# Trypanosoma brucei Putative enoyl-CoA reductase (ENCR) [Q57ZC7]

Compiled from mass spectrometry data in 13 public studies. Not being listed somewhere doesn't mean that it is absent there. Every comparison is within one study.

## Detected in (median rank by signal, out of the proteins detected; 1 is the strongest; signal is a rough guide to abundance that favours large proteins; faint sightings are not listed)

- bloodstream-form parasites (Trypanosoma brucei brucei with Mus musculus) — rank 220 of 5300 (1 study)
- bloodstream form — rank 270 of 3900 (1 study)
- cultured cells — rank 310 of 3500 (7 studies, 100 to 610)

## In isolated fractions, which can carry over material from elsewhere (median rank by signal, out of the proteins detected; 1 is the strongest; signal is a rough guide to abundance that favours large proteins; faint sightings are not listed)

- cultured cells, mitochondria-enriched fraction — rank 110 of 3000 (2 studies, 91 to 130)
- cultured cells, glycosomes — rank 48 of 220 (1 study)
- procyclic form cells, glycosomes — rank 160 of 1100 (1 study)

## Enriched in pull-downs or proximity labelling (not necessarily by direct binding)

- anti-GFP pull-downs from cryomilled Trypanosoma brucei cells | TbVPS23 pull-down vs untagged control pull-down | 2x (n=2)